## STT3B Dolichyl-diphosphooligosaccharide--protein glycotransferase in Gallus gallus [E1BTD5]

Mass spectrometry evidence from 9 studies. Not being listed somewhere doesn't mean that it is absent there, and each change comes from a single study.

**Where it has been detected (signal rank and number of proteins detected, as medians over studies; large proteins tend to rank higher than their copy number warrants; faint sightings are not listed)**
midbrain: rank 980 of 5800 (1 study)
chondrogenic micromass culture: rank 1000 of 5900 (1 study)
liver: rank 780 of 3300 (2 studies, 440 to 1100)
bursa of Fabricius (Gallus gallus with Reticuloendotheliosis virus): rank 1300 of 5600 (1 study)
brain: rank 1400 of 6300 (1 study)
DT40 cells: rank 2300 of 5100 (2 studies, 1400 to 3200)

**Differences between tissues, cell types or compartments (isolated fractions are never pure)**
migrasomes (collagen) vs cell body [Gallus gallus embryo cells]: 3.8x higher (n=3)
migrasomes (trypsin) vs cell body [Gallus gallus embryo cells]: 2.9x higher (n=2)